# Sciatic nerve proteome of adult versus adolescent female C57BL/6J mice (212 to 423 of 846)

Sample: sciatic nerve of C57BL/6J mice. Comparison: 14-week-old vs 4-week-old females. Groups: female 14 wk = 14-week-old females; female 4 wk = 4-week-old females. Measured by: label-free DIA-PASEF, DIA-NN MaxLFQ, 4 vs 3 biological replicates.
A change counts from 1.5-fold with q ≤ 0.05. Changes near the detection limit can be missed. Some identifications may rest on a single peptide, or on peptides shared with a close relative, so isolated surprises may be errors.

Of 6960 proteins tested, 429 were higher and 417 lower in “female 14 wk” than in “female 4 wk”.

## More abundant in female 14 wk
  Slc27a3 – Long-chain fatty acid transport protein 3 [O88561] [2.1-fold, q=0.0006]
  Itga1 – Integrin alpha-1 [Q3V3R4] [2.1-fold, q=0.0001]
  Lyz1 – Lysozyme C-1 [P17897] [2.1-fold, q=0.008]
  Prkca – Protein kinase C alpha type [P20444] [2.1-fold, q=0.0001]
  Lgals3 – Galectin-3 [P16110] [2.1-fold, q=0.005]
  Myo1d – Unconventional myosin-Id [Q5SYD0] [2.1-fold, q=0.0002]
  Thbs1 – Thrombospondin-1 [P35441] [2.1-fold, q=0.001]
  Jpt1 – Jupiter microtubule associated homolog 1 [P97825] [2.1-fold, q=0.009]
  Srxn1 – Sulfiredoxin-1 [Q9D975] [2.1-fold, q=0.007]
  Cd209b – CD209 antigen-like protein B [Q8CJ91] [2.1-fold, q=0.01]
  Dtna/Dtnb – Dystrobrevin alpha [Q9D2N4] [2-fold, q=0.0001]
  Hbb-bh0/Hbb-bh1 – Hemoglobin subunit beta-H0 [P04443] [2-fold, q=0.04]
  Cd14 – Monocyte differentiation antigen CD14 [P10810] [2-fold, q=0.006]
  Galm – Galactose mutarotase [Q8K157] [2-fold, q=0.0001]
  Bid – BH3-interacting domain death agonist [P70444] [2-fold, q=0.004]
  Sncb – Beta-synuclein [Q91ZZ3] [2-fold, q=0.0001]
  Abcd2 – ATP-binding cassette sub-family D member 2 [Q61285] [2-fold, q=0.005]
  Cda – Cytidine deaminase [P56389] [2-fold, q=0.0002]
  Abcb1a – ATP-dependent translocase ABCB1 [P21447] [2-fold, q=0.0003]
  Nefh – Neurofilament heavy polypeptide [P19246] [2-fold, q=0.0001]
  Hspb1 – Heat shock protein beta-1 [P14602] [2-fold, q=0.0007]
  Calb2 – Calretinin [Q08331] [2-fold, q=0.0002]
  Cldn22 – Claudin-22 [Q9D7U6] [2-fold, q=0.01]
  Aamdc – Mth938 domain-containing protein [Q8R0P4] [2-fold, q=0.0001]
  Rida – 2-iminobutanoate/2-iminopropanoate deaminase [P52760] [2-fold, q=0.0001]
  Stxbp6 – Syntaxin-binding protein 6 [Q8R3T5] [2-fold, q=0.0002]
  Lypla2 – Acyl-protein thioesterase 2 [Q9WTL7] [2-fold, q=0.0006]
  Tagln3 – Transgelin-3 [Q9R1Q8] [2-fold, q=0.0004]
  Eno2 – Gamma-enolase [P17183] [2-fold, q=0.0001]
  Ighg1 [2-fold, q=0.02]
  Ighm – Immunoglobulin heavy constant mu [P01872] [2-fold, q=0.03]
  Tagln2/Tagln3 – Transgelin-2 [Q9WVA4] [2-fold, q=0.0005]
  Ibtk – Inhibitor of Bruton tyrosine kinase [Q6ZPR6] [2-fold, q=0.006]
  Maob – Amine oxidase [flavin-containing] B [Q8BW75] [2-fold, q=0.005]
  Uchl1 – Ubiquitin carboxyl-terminal hydrolase isozyme L1 [Q9R0P9] [2-fold, q=0.0001]
  H2ac20/Hist2h2aa1 – Histone H2A type 2-C [Q64523] [2-fold, q=0.0002]
  Slc2a1 – Solute carrier family 2, facilitated glucose transporter member 1 [P17809] [2-fold, q=0.0003]
  H2-D1 [2-fold, q=0.001]
  Gstt1 – Glutathione S-transferase theta-1 [Q64471] [2-fold, q=0.002]
  Smdt1 – Essential MCU regulator, mitochondrial [Q9DB10] [2-fold, q=0.03]
  Ablim3 – Actin-binding LIM protein 3 [Q69ZX8] [2-fold, q=0.009]
  Vamp5 – Vesicle-associated membrane protein 5 [Q9Z2P8] [1.9-fold, q=0.0001]
  Pdpn – Podoplanin [Q62011] [1.9-fold, q=0.001]
  Bcam – Basal cell adhesion molecule [Q9R069] [1.9-fold, q=0.0002]
  Tppp3 – Tubulin polymerization-promoting protein family member 3 [Q9CRB6] [1.9-fold, q=0.0002]
  Tgfb1i1 – Transforming growth factor beta-1-induced transcript 1 protein [Q62219] [1.9-fold, q=0.02]
  Nqo1 – NAD(P)H dehydrogenase [quinone] 1 [Q64669] [1.9-fold, q=0.0001]
  Pdlim2 – PDZ and LIM domain protein 2 [Q8R1G6] [1.9-fold, q=0.0005]
  D3Ertd751e – UPF0462 protein C4orf33 homolog [Q8BGN2] [1.9-fold, q=0.001]
  Iigp1 – Interferon-inducible GTPase 1 [Q9QZ85] [1.9-fold, q=0.02]
  Csdc2 – Cold shock domain-containing protein C2 [Q91YQ3] [1.9-fold, q=0.003]
  Galt – Galactose-1-phosphate uridylyltransferase [Q03249] [1.9-fold, q=0.03]
  H2-Eb1 [1.9-fold, q=0.003]
  Acyp2 – Acylphosphatase-2 [P56375] [1.9-fold, q=0.001]
  Isg15 – Ubiquitin-like protein ISG15 [Q64339] [1.9-fold, q=0.03]
  Stard10 – START domain-containing protein 10 [Q9JMD3] [1.9-fold, q=0.0002]
  Cd151 – CD151 antigen [O35566] [1.9-fold, q=0.0008]
  Srpx2 – Sushi repeat-containing protein SRPX2 [Q8R054] [1.9-fold, q=0.008]
  Smpdl3b – Acid sphingomyelinase-like phosphodiesterase 3b [P58242] [1.9-fold, q=0.05]
  Wipf2 – WAS/WASL-interacting protein family member 2 [Q6PEV3] [1.9-fold, q=0.02]
  Aoc3 – Amine oxidase [copper-containing] 3 [O70423] [1.9-fold, q=0.007]
  Nrip2 – Nuclear receptor-interacting protein 2 [Q9JHR9] [1.9-fold, q=0.01]
  Tnc – Tenascin [Q80YX1] [1.9-fold, q=0.001]
  Pdlim4 – PDZ and LIM domain protein 4 [P70271] [1.9-fold, q=0.0004]
  Mbp – Myelin basic protein [P04370] [1.9-fold, q=0.003]
  Camk1d – Calcium/calmodulin-dependent protein kinase type 1D [Q8BW96] [1.9-fold, q=0.001]
  Mpz – Myelin protein P0 [P27573] [1.9-fold, q=0.002]
  Arf1 – ADP-ribosylation factor 1 [P84078] [1.9-fold, q=0.007]
  Got1 – Aspartate aminotransferase, cytoplasmic [P05201] [1.9-fold, q=0.0003]
  Ace2 – Angiotensin-converting enzyme 2 [Q8R0I0] [1.9-fold, q=0.01]
  Ctss – Cathepsin S [O70370] [1.9-fold, q=0.002]
  Icam1 – Intercellular adhesion molecule 1 [P13597] [1.9-fold, q=0.0007]
  Enpep – Glutamyl aminopeptidase [P16406] [1.9-fold, q=0.0002]
  S100a4 – Protein S100-A4 [P07091] [1.9-fold, q=0.01]
  Spon1 – Spondin-1 [Q8VCC9] [1.9-fold, q=0.01]
  Sntb1 – Beta-1-syntrophin [Q99L88] [1.9-fold, q=0.0002]
  Gbp5 – Guanylate-binding protein 5 [Q8CFB4] [1.9-fold, q=0.02]
  Rras2 – Ras-related protein R-Ras2 [P62071] [1.9-fold, q=0.002]
  Orm1/Orm2 – Alpha-1-acid glycoprotein 1 [Q60590] [1.9-fold, q=0.02]
  Susd2 – Sushi domain-containing protein 2 [Q9DBX3] [1.9-fold, q=0.0003]
  Map1lc3b – Microtubule-associated protein 1 light chain 3 beta [Q9CQV6] [1.9-fold, q=0.003]
  Scrn3 – Secernin-3 [Q3TMH2] [1.9-fold, q=0.0002]
  Ywhab/Ywhag – 14-3-3 protein beta/alpha [Q9CQV8] [1.8-fold, q=0.002]
  Slc9a7 – Sodium/hydrogen exchanger 7 [Q8BLV3] [1.8-fold, q=0.05]
  Chat – Choline O-acetyltransferase [Q03059] [1.8-fold, q=0.0007]
  Ctdsp2 – Carboxy-terminal domain RNA polymerase II polypeptide A small phosphatase 2 [Q8BX07] [1.8-fold, q=0.04]
  Gpat3 – Glycerol-3-phosphate acyltransferase 3 [Q8C0N2] [1.8-fold, q=0.02]
  Pltp – Phospholipid transfer protein [P55065] [1.8-fold, q=0.002]
  Glrx – Glutaredoxin-1 [Q9QUH0] [1.8-fold, q=0.004]
  Mgst1 – Microsomal glutathione S-transferase 1 [Q91VS7] [1.8-fold, q=0.01]
  Sord – Sorbitol dehydrogenase [Q64442] [1.8-fold, q=0.0001]
  Clec2l – C-type lectin domain family 2 member L [P0C7M9] [1.8-fold, q=0.002]
  Khk – Ketohexokinase [P97328] [1.8-fold, q=0.05]
  Nqo2 – Ribosyldihydronicotinamide dehydrogenase [quinone] [Q9JI75] [1.8-fold, q=0.0002]
  Ntng1 – Netrin-G1 [Q8R4G0] [1.8-fold, q=0.02]
  Selenbp1/Selenbp2 – Methanethiol oxidase [P17563] [1.8-fold, q=0.003]
  Tagln – Transgelin [P37804] [1.8-fold, q=0.02]
  S100a13 – Protein S100-A13 [P97352] [1.8-fold, q=0.005]
  Prx – Periaxin [O55103] [1.8-fold, q=0.0002]
  Sh3gl2 – Endophilin-A1 [Q62420] [1.8-fold, q=0.0004]
  Igh-3 [1.8-fold, q=0.01]
  Dpp4 – Dipeptidyl peptidase 4 [P28843] [1.8-fold, q=0.0009]
  Sod1 – Superoxide dismutase [Cu-Zn] [P08228] [1.8-fold, q=0.0003]
  Plbd1 – Phospholipase B-like 1 [Q8VCI0] [1.8-fold, q=0.02]
  Lancl1 – Glutathione S-transferase LANCL1 [O89112] [1.8-fold, q=0.0002]
  Aox1 – Aldehyde oxidase 1 [O54754] [1.8-fold, q=0.0002]
  Cadm3 – Cell adhesion molecule 3 [Q99N28] [1.8-fold, q=0.001]

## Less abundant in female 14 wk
  Slc25a17 – Peroxisomal membrane protein PMP34 [O70579] [2.1-fold, q=0.04]
  Sec61a1 – Protein transport protein Sec61 subunit alpha isoform 1 [P61620] [2.1-fold, q=0.0001]
  Ikbip – Inhibitor of nuclear factor kappa-B kinase-interacting protein [Q9DBZ1] [2.1-fold, q=0.0001]
  Golt1b – Vesicle transport protein GOT1B [Q9CR60] [2.1-fold, q=0.002]
  Atp5mc2 – ATP synthase F(0) complex subunit C2, mitochondrial [P56383] [2.1-fold, q=0.002]
  Ckap4 – Cytoskeleton-associated protein 4 [Q8BMK4] [2.1-fold, q=0.0001]
  Mvk – Mevalonate kinase [Q9R008] [2.1-fold, q=0.0003]
  Kct2 – Keratinocyte-associated transmembrane protein 2 [Q8K201] [2.1-fold, q=0.03]
  Marcksl1 – MARCKS-related protein [P28667] [2.1-fold, q=0.003]
  Tmem115 – Transmembrane protein 115 [Q9WUH1] [2.1-fold, q=0.005]
  Tbl2 – Transducin beta-like protein 2 [Q9R099] [2.1-fold, q=0.0001]
  Prrg3 – Transmembrane gamma-carboxyglutamic acid protein 3 [Q6PAQ9] [2-fold, q=0.006]
  Aldh1l2 – Mitochondrial 10-formyltetrahydrofolate dehydrogenase [Q8K009] [2-fold, q=0.001]
  Acsl3 – Fatty acid CoA ligase Acsl3 [Q9CZW4] [2-fold, q=0.0002]
  Faah – Fatty-acid amide hydrolase 1 [O08914] [2-fold, q=0.0004]
  Aldh1a7 – Aldehyde dehydrogenase, cytosolic 1 [O35945] [2-fold, q=0.0004]
  Mcm7 – DNA replication licensing factor MCM7 [Q61881] [2-fold, q=0.04]
  Bzw2 [2-fold, q=0.0005]
  Tjap1 – Tight junction-associated protein 1 [Q9DCD5] [2-fold, q=0.02]
  Ca8 – Carbonic anhydrase-related protein [P28651] [2-fold, q=0.03]
  Tmem165 – Putative divalent cation/proton antiporter TMEM165 [P52875] [2-fold, q=0.002]
  Cers2 – Ceramide synthase 2 [Q924Z4] [2-fold, q=0.0005]
  Lox – Protein-lysine 6-oxidase [P28301] [2-fold, q=0.001]
  P3h3 – Prolyl 3-hydroxylase 3 [Q8CG70] [2-fold, q=0.01]
  Prcp – Lysosomal Pro-X carboxypeptidase [Q7TMR0] [2-fold, q=0.001]
  Gne – Bifunctional UDP-N-acetylglucosamine 2-epimerase/N-acetylmannosamine kinase [Q91WG8] [2-fold, q=0.0006]
  Ptpdc1 – Protein tyrosine phosphatase domain-containing protein 1 [Q6NZK8] [2-fold, q=0.0002]
  Papss1 – Bifunctional 3'-phosphoadenosine 5'-phosphosulfate synthase 1 [Q60967] [2-fold, q=0.0004]
  Hmgb2 – High mobility group protein B2 [P30681] [2-fold, q=0.0003]
  Sec24a – Protein transport protein Sec24A [Q3U2P1] [1.9-fold, q=0.002]
  Sptlc2 – Serine palmitoyltransferase 2 [P97363] [1.9-fold, q=0.0002]
  Galnt16 – Polypeptide N-acetylgalactosaminyltransferase 16 [Q9JJ61] [1.9-fold, q=0.004]
  Smco3 – Single-pass membrane and coiled-coil domain-containing protein 3 [Q8BQM7] [1.9-fold, q=0.0009]
  Hccs – Holocytochrome c-type synthase [P53702] [1.9-fold, q=0.003]
  Erg28 – Ergosterol biosynthetic protein 28 homolog [Q9ERY9] [1.9-fold, q=0.006]
  Tm9sf2 – Transmembrane 9 superfamily member 2 [P58021] [1.9-fold, q=0.0003]
  Pofut2 – GDP-fucose protein O-fucosyltransferase 2 [Q8VHI3] [1.9-fold, q=0.0005]
  Man1a2 – Mannosyl-oligosaccharide 1,2-alpha-mannosidase IB [P39098] [1.9-fold, q=0.01]
  Tm9sf4 – Transmembrane 9 superfamily member 4 [Q8BH24] [1.9-fold, q=0.0001]
  Fabp7 – Fatty acid-binding protein, brain [P51880] [1.9-fold, q=0.05]
  Mrpl4 – Large ribosomal subunit protein uL4m [Q9DCU6] [1.9-fold, q=0.006]
  Agps – Alkyldihydroxyacetonephosphate synthase, peroxisomal [Q8C0I1] [1.9-fold, q=0.0007]
  Cpd – Carboxypeptidase D [O89001] [1.9-fold, q=0.0007]
  Crabp2 – Cellular retinoic acid-binding protein 2 [P22935] [1.9-fold, q=0.003]
  Insc – Protein inscuteable homolog [Q3HNM7] [1.9-fold, q=0.003]
  Bri3bp – BRI3-binding protein [Q8BXV2] [1.9-fold, q=0.001]
  Lrrc59 – Leucine-rich repeat-containing protein 59 [Q922Q8] [1.9-fold, q=0.0001]
  Ggcx – Vitamin K-dependent gamma-carboxylase [Q9QYC7] [1.8-fold, q=0.01]
  Ptk7 – Inactive tyrosine-protein kinase 7 [Q8BKG3] [1.8-fold, q=0.02]
  Nasp – Nuclear autoantigenic sperm protein [Q99MD9] [1.8-fold, q=0.002]
  Hspa13 – Heat shock 70 kDa protein 13 [Q8BM72] [1.8-fold, q=0.0005]
  Ankh – Mineralization regulator ANKH [Q9JHZ2] [1.8-fold, q=0.002]
  Plod3 – Multifunctional procollagen lysine hydroxylase and glycosyltransferase LH3 [Q9R0E1] [1.8-fold, q=0.0002]
  Tpst1 – Protein-tyrosine sulfotransferase 1 [O70281] [1.8-fold, q=0.02]
  Gnpat – Dihydroxyacetone phosphate acyltransferase [P98192] [1.8-fold, q=0.001]
  Pdia5 – Protein disulfide-isomerase A5 [Q921X9] [1.8-fold, q=0.0004]
  Ssr3 – Translocon-associated protein subunit gamma [Q9DCF9] [1.8-fold, q=0.0009]
  Mapk8ip1 – C-Jun-amino-terminal kinase-interacting protein 1 [Q9WVI9] [1.8-fold, q=0.002]
  Myo7a – Unconventional myosin-VIIa [P97479] [1.8-fold, q=0.0008]
  Tmem168 – Transmembrane protein 168 [Q91VX9] [1.8-fold, q=0.03]
  Tmem50b – Transmembrane protein 50B [Q9D1X9] [1.8-fold, q=0.03]
  Hmgb3 – High mobility group protein B3 [O54879] [1.8-fold, q=0.001]
  Frmd3 – FERM domain-containing protein 3 [Q8BHD4] [1.8-fold, q=0.03]
  Dynlt1 – Dynein light chain Tctex-type 1 [P51807] [1.8-fold, q=0.003]
  Mme – Neprilysin [Q61391] [1.8-fold, q=0.0005]
  Glt8d1 – Glycosyltransferase 8 domain-containing protein 1 [Q6NSU3] [1.8-fold, q=0.02]
  Cux1 [1.8-fold, q=0.0007]
  Heatr5a – HEAT repeat-containing protein 5A [Q5PRF0] [1.8-fold, q=0.001]
  Zcchc24 – Zinc finger CCHC domain-containing protein 24 [B2RVL6] [1.8-fold, q=0.001]
  Hs2st1 – Heparan sulfate 2-O-sulfotransferase 1 [Q8R3H7] [1.8-fold, q=0.03]
  Copg1 – Coatomer subunit gamma-1 [Q9QZE5] [1.8-fold, q=0.0004]
  Zdhhc3 – Palmitoyltransferase ZDHHC3 [Q8R173] [1.8-fold, q=0.01]
  Abcd3 – ATP-binding cassette sub-family D member 3 [P55096] [1.8-fold, q=0.002]
  Fkbp7 – Peptidyl-prolyl cis-trans isomerase FKBP7 [O54998] [1.8-fold, q=0.0005]
  Tusc3 – Dolichyl-diphosphooligosaccharide--protein glycosyltransferase subunit TUSC3 [Q8BTV1] [1.8-fold, q=0.003]
  Itm2a – Integral membrane protein 2A [Q61500] [1.8-fold, q=0.02]
  Shmt2 – Serine hydroxymethyltransferase, mitochondrial [Q9CZN7] [1.8-fold, q=0.0002]
  Rpl37a – Large ribosomal subunit protein eL43 [P61514] [1.8-fold, q=0.005]
  Fen1 – Flap endonuclease 1 [P39749] [1.8-fold, q=0.02]
  Vamp4 – Vesicle-associated membrane protein 4 [O70480] [1.8-fold, q=0.04]
  Acox1 – Peroxisomal acyl-coenzyme A oxidase 1 [Q9R0H0] [1.8-fold, q=0.0008]
  Asns – Asparagine synthetase [glutamine-hydrolyzing] [Q61024] [1.8-fold, q=0.002]
  Rsl1d1 – Ribosomal L1 domain-containing protein 1 [Q8BVY0] [1.8-fold, q=0.009]
  Scg2 – Secretogranin-2 [Q03517] [1.8-fold, q=0.02]
  Col1a1 – Collagen alpha-1(I) chain [P11087] [1.8-fold, q=0.04]
  C4bpa – C4b-binding protein [P08607] [1.7-fold, q=0.003]
  Kera – Keratocan [O35367] [1.7-fold, q=0.0009]
  Ppwd1 – Peptidylprolyl isomerase domain and WD repeat-containing protein 1 [Q8CEC6] [1.7-fold, q=0.01]
  Slc25a33/Slc25a36 – Solute carrier family 25 member 33 [Q3TZX3] [1.7-fold, q=0.005]
  Elmod2 – ELMO domain-containing protein 2 [Q8BGF6] [1.7-fold, q=0.0009]
  Slc38a10 – Solute carrier family 38 member 10 [Q5I012] [1.7-fold, q=0.003]
  Ergic3 – Endoplasmic reticulum-Golgi intermediate compartment protein 3 [Q9CQE7] [1.7-fold, q=0.003]
  Tomm40 – Mitochondrial import receptor subunit TOM40 homolog [Q9QYA2] [1.7-fold, q=0.0004]
  Efcc1 – EF-hand and coiled-coil domain-containing protein 1 [Q9JJF6] [1.7-fold, q=0.04]
  Rbm8a – RNA-binding protein 8A [Q9CWZ3] [1.7-fold, q=0.001]
  Golim4 – Golgi integral membrane protein 4 [Q8BXA1] [1.7-fold, q=0.02]
  Pxdn – Peroxidasin homolog [Q3UQ28] [1.7-fold, q=0.0007]
  Arcn1 – Coatomer subunit delta [Q5XJY5] [1.7-fold, q=0.0001]
  Cog3 – Conserved oligomeric Golgi complex subunit 3 [Q8CI04] [1.7-fold, q=0.008]
  Rrbp1 – Ribosome-binding protein 1 [Q99PL5] [1.7-fold, q=0.0002]
  Lig3 – DNA ligase 3 [P97386] [1.7-fold, q=0.004]
  Calca [1.7-fold, q=0.005]
  Copb2 – Coatomer subunit beta' [O55029] [1.7-fold, q=0.0003]
  Copa – Coatomer subunit alpha [Q8CIE6] [1.7-fold, q=0.0001]
  Cul7 – Cullin-7 [Q8VE73] [1.7-fold, q=0.01]